== Bos taurus Kinesin-like protein (KIF3B) ==

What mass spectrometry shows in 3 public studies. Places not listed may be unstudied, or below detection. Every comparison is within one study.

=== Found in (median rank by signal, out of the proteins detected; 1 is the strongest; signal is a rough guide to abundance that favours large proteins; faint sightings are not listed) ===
- kidney [rank 1700 of 5200 (1 study)]
- anterior pituitary [rank 2300 of 3800 (1 study)]
- arcuate nucleus [rank 2900 of 4300 (1 study)]